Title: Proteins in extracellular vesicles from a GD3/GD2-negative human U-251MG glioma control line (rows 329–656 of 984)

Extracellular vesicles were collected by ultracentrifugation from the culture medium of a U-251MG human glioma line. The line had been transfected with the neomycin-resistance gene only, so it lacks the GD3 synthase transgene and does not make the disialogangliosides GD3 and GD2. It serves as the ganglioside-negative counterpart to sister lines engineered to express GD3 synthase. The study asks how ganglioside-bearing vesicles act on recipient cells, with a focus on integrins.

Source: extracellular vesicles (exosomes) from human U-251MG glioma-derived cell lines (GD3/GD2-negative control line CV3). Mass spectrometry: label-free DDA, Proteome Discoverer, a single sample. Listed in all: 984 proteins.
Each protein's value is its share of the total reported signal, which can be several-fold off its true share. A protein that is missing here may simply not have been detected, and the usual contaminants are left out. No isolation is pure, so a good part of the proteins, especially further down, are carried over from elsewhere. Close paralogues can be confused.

329. GDI1; 210 ppm
330. TXNDC17; 200 ppm
331. MDH2; 200 ppm
332. GSN; 200 ppm
333. PSMA1; 200 ppm
334. PTPRK; 200 ppm
335. ST13P4; 200 ppm
336. PGLS; 190 ppm
337. GPC4; 190 ppm
338. CXADR; 190 ppm
339. ACSL4; 190 ppm
340. CHP1; 190 ppm
341. PSMA6; 190 ppm
342. SLC1A4; 190 ppm
343. BAIAP2; 190 ppm
344. CCT7; 190 ppm
345. RAB21; 180 ppm
346. UBE2N; 180 ppm
347. SNX18; 180 ppm
348. NECTIN2; 180 ppm
349. CACNA2D1; 180 ppm
350. NOTCH2; 180 ppm
351. FMNL2; 180 ppm
352. EPHB2; 180 ppm
353. PSMA7; 180 ppm
354. DSTN; 180 ppm
355. PTPRB; 180 ppm
356. SLC4A7; 180 ppm
357. NAP1L1; 180 ppm
358. AKR1A1; 180 ppm
359. JUP; 170 ppm
360. ANO6; 170 ppm
361. GOLGA7; 170 ppm
362. EPN1; 170 ppm
363. PGM1; 170 ppm
364. ARRDC1; 170 ppm
365. IQGAP1; 170 ppm
366. HSPA4; 170 ppm
367. S100A16; 170 ppm
368. ACLY; 170 ppm
369. PLXND1; 170 ppm
370. CHMP4B; 170 ppm
371. ADAM17; 160 ppm
372. BST2; 160 ppm
373. ARF6; 160 ppm
374. EFNB1; 160 ppm
375. LLGL1; 160 ppm
376. PPA1; 160 ppm
377. TENM2; 160 ppm
378. SCARB2; 160 ppm
379. HMCN1; 160 ppm
380. SOD1; 160 ppm
381. DYNC1H1; 160 ppm
382. GSTO1; 160 ppm
383. NEDD8; 160 ppm
384. IFITM1; 160 ppm
385. CCT2; 160 ppm
386. PSMD2; 160 ppm
387. LASP1; 160 ppm
388. PDGFRB; 160 ppm
389. PTPRG; 150 ppm
390. ARPC1B; 150 ppm
391. RAB13; 150 ppm
392. CFL2; 150 ppm
393. VPS4A; 150 ppm
394. AP2B1; 150 ppm
395. EVA1B; 150 ppm
396. MOB1B; 150 ppm
397. RALB; 150 ppm
398. MYH9; 150 ppm
399. YWHAH; 150 ppm
400. RAB5A; 150 ppm
401. CCM2; 140 ppm
402. EFR3A; 140 ppm
403. CCT6A; 140 ppm
404. PSMA5; 140 ppm
405. CALHM5; 140 ppm
406. GLO1; 140 ppm
407. DNASE1L1; 140 ppm
408. ZC3HAV1; 140 ppm
409. STX7; 140 ppm
410. PI4KA; 140 ppm
411. STRA6; 140 ppm
412. TXNRD1; 140 ppm
413. ARPC3; 140 ppm
414. SEPTIN2; 140 ppm
415. GNAO1; 140 ppm
416. GBE1; 140 ppm
417. ACOT7; 140 ppm
418. RAB22A; 130 ppm
419. PLIN3; 130 ppm
420. PAK2; 130 ppm
421. FAT1; 130 ppm
422. CDH2; 130 ppm
423. ARPC2; 130 ppm
424. EPRS1; 130 ppm
425. GNAI1; 130 ppm
426. AHCY; 130 ppm
427. GIPC1; 130 ppm
428. SLC30A1; 130 ppm
429. SLC39A6; 130 ppm
430. COL6A2; 130 ppm
431. DAG1; 130 ppm
432. FAM177A1; 130 ppm
433. FRMD8; 130 ppm
434. CCT4; 130 ppm
435. SH3BGRL3; 130 ppm
436. CLU; 120 ppm
437. VPS28; 120 ppm
438. CPNE1; 120 ppm
439. IL13RA2; 120 ppm
440. PTPRA; 120 ppm
441. ARPC5; 120 ppm
442. TARS1; 120 ppm
443. RAB1A; 120 ppm
444. GJA1; 120 ppm
445. IGF2R; 120 ppm
446. PTTG1IP; 120 ppm
447. STIP1; 120 ppm
448. AARS1; 120 ppm
449. PPP2R1A; 120 ppm
450. CAP1; 110 ppm
451. RASA3; 110 ppm
452. IDH1; 110 ppm
453. CFI; 110 ppm
454. VPS37B; 110 ppm
455. PSEN1; 110 ppm
456. TNFAIP2; 110 ppm
457. FSTL1; 110 ppm
458. KPNB1; 110 ppm
459. PSAT1; 110 ppm
460. CD82; 110 ppm
461. GARS1; 110 ppm
462. EPB41L1; 110 ppm
463. LRRC57; 110 ppm
464. ENG; 110 ppm
465. PTP4A1; 110 ppm
466. BTN2A1; 110 ppm
467. RAB2A; 110 ppm
468. PRDX5; 100 ppm
469. CNNM3; 100 ppm
470. PCBP2; 100 ppm
471. ITGB8; 100 ppm
472. PCBP1; 100 ppm
473. LGALS3; 98 ppm
474. LUM; 98 ppm
475. SH3BGRL; 98 ppm
476. SCAMP3; 98 ppm
477. AK1; 98 ppm
478. PCDHGB6; 97 ppm
479. FLOT1; 97 ppm
480. ANKH; 97 ppm
481. LYN; 97 ppm
482. FLNB; 96 ppm
483. DBI; 96 ppm
484. RHEB; 96 ppm
485. CAPZB; 96 ppm
486. DYNLL1; 95 ppm
487. WASF2; 94 ppm
488. CMPK1; 94 ppm
489. PSMA4; 93 ppm
490. PLEC; 93 ppm
491. PDCD10; 93 ppm
492. NRP1; 92 ppm
493. FAP; 92 ppm
494. TUBA4A; 92 ppm
495. ALDH7A1; 92 ppm
496. FLOT2; 91 ppm
497. RHOA; 90 ppm
498. PABPC1; 90 ppm
499. KRIT1; 90 ppm
500. UBTD2; 90 ppm
501. MYADM; 89 ppm
502. NNMT; 89 ppm
503. GOT1; 89 ppm
504. SLC5A6; 88 ppm
505. NPEPPS; 87 ppm
506. KIRREL1; 87 ppm
507. MVB12A; 87 ppm
508. STX8; 86 ppm
509. HPRT1; 86 ppm
510. TUBB3; 86 ppm
511. BCAM; 85 ppm
512. EEF1D; 85 ppm
513. PSMA2; 85 ppm
514. PLCD3; 84 ppm
515. M6PR; 84 ppm
516. SEPTIN7; 83 ppm
517. ACTR2; 83 ppm
518. DPYSL2; 83 ppm
519. CSRP1; 82 ppm
520. FBN1; 82 ppm
521. SND1; 82 ppm
522. FDPS; 82 ppm
523. CFB; 81 ppm
524. PARP4; 81 ppm
525. HYCC1; 79 ppm
526. PTGES3; 79 ppm
527. ABI2; 79 ppm
528. DDT; 79 ppm
529. PSMC2; 78 ppm
530. QARS1; 78 ppm
531. AIDA; 78 ppm
532. PLS3; 78 ppm
533. PSMB5; 78 ppm
534. UGDH; 77 ppm
535. PSMB1; 77 ppm
536. RRAS2; 77 ppm
537. RPS3; 77 ppm
538. USP14; 77 ppm
539. SARS1; 77 ppm
540. SCRIB; 76 ppm
541. PRKAA1; 76 ppm
542. HTRA1; 76 ppm
543. ARF4; 75 ppm
544. PLCB3; 74 ppm
545. CRK; 73 ppm
546. CSTB; 73 ppm
547. MINK1; 73 ppm
548. EPHB3; 73 ppm
549. EPHA5; 73 ppm
550. ATRN; 73 ppm
551. VTA1; 72 ppm
552. S100A4; 72 ppm
553. TPT1; 72 ppm
554. MAPK1; 72 ppm
555. GFPT1; 72 ppm
556. NAMPT; 71 ppm
557. SCRN1; 71 ppm
558. DPYSL3; 71 ppm
559. RECK; 71 ppm
560. CHMP5; 70 ppm
561. CD63; 70 ppm
562. UBE2L3; 69 ppm
563. NDRG1; 69 ppm
564. RAB5B; 68 ppm
565. TXNIP; 68 ppm
566. RHBDF2; 67 ppm
567. RNH1; 67 ppm
568. ARL3; 67 ppm
569. COL12A1; 66 ppm
570. ENO2; 66 ppm
571. UBE2V1; 66 ppm
572. CCT5; 66 ppm
573. SLC1A3; 65 ppm
574. NEDD4L; 65 ppm
575. CAPN2; 64 ppm
576. TOLLIP; 64 ppm
577. AP2M1; 63 ppm
578. MEAK7; 62 ppm
579. SEC31A; 62 ppm
580. AFDN; 62 ppm
581. GPC1; 62 ppm
582. PLXNB1; 61 ppm
583. TYK2; 61 ppm
584. RNPEP; 60 ppm
585. PSMD11; 60 ppm
586. ATIC; 60 ppm
587. RAB18; 60 ppm
588. TRIO; 60 ppm
589. SLC9A1; 59 ppm
590. CAPN1; 59 ppm
591. CRABP2; 59 ppm
592. CTSD; 59 ppm
593. OSTF1; 59 ppm
594. FZD2; 58 ppm
595. RACK1; 58 ppm
596. PSMB4; 58 ppm
597. AHCYL1; 57 ppm
598. COL11A1; 57 ppm
599. CD2AP; 57 ppm
600. PCMT1; 57 ppm
601. COL4A2; 57 ppm
602. SYPL1; 56 ppm
603. PCNA; 56 ppm
604. CAPN5; 56 ppm
605. MICA; 56 ppm
606. ADAM15; 56 ppm
607. PTN; 55 ppm
608. ABCC1; 55 ppm
609. POTEJ; 55 ppm
610. OCRL; 55 ppm
611. SLC39A10; 54 ppm
612. HARS1; 54 ppm
613. SERPINB6; 54 ppm
614. CD55; 53 ppm
615. TIMP3; 53 ppm
616. STX12; 53 ppm
617. ALPP; 53 ppm
618. SLC26A2; 53 ppm
619. CCN2; 53 ppm
620. FMNL1; 53 ppm
621. IMPA1; 52 ppm
622. ADSS2; 52 ppm
623. KIF5B; 52 ppm
624. ARL8B; 52 ppm
625. DDAH1; 52 ppm
626. F11R; 51 ppm
627. APEH; 51 ppm
628. H2AC20; 51 ppm
629. GLOD4; 51 ppm
630. DNAJA1; 51 ppm
631. GFUS; 51 ppm
632. NDEL1; 50 ppm
633. ESD; 50 ppm
634. GSS; 50 ppm
635. ABI1; 50 ppm
636. HEBP1; 49 ppm
637. ABI3BP; 49 ppm
638. TSPAN4; 49 ppm
639. PSMC1; 49 ppm
640. MTAP; 48 ppm
641. UGP2; 48 ppm
642. ADD1; 48 ppm
643. PSMC6; 48 ppm
644. PSMD3; 48 ppm
645. CCN1; 48 ppm
646. ILK; 47 ppm
647. PAFAH1B2; 47 ppm
648. IARS1; 47 ppm
649. MGRN1; 47 ppm
650. CHMP2A; 47 ppm
651. DARS1; 47 ppm
652. CC2D1A; 47 ppm
653. PHACTR4; 47 ppm
654. BOLA2; 47 ppm
655. PHLDB1; 47 ppm
656. ILDR2; 47 ppm